# Competition of XO44 kinase-probe labelling by 1 µM midostaurin in human HEK293T cells

Cultured HEK293T cells received midostaurin or vehicle before labelling with XO44, a probe that covalently tags the catalytic lysine of kinases and is enriched by click chemistry and streptavidin capture. Midostaurin is a multi-kinase inhibitor derived from staurosporine and approved for FLT3-mutant acute myeloid leukaemia. Reduced recovery of a kinase indicates that the drug bound its ATP pocket inside intact cells.

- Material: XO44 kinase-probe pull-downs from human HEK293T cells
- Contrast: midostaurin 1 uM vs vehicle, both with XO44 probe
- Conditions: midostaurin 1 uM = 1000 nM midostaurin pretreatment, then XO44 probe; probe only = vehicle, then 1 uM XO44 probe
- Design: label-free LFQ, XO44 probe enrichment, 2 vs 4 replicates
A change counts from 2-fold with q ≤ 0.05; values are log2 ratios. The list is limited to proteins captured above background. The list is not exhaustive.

Of 215 proteins tested, none was higher and 7 lower in “midostaurin 1 uM” than in “probe only”.

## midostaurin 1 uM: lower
symbol	accession	description	log2 fold change	consistent replicates
MARK2	Q7KZI7	Serine/threonine-protein kinase MARK2	-5.0	2/2
AURKB	Q96GD4	Aurora kinase B	-2.6	2/2
MAP3K7	O43318	Mitogen-activated protein kinase kinase kinase 7	-1.5	2/2
CLK4	Q9HAZ1	Dual specificity protein kinase CLK4	-1.4	2/2
STK3	Q13188	Serine/threonine-protein kinase 3	-1.3	2/2
STK33	Q9BYT3	Serine/threonine-protein kinase 33	-1.1	2/2
MARK1	Q9P0L2	Serine/threonine-protein kinase MARK1	-1.0	2/2

At this dose the strongest competition is seen for MARK2, with smaller losses for aurora kinase B, TAK1, CLK4, STK3, STK33 and MARK1. The affected kinases belong to several families, which reflects the promiscuous ATP-site binding of staurosporine analogues.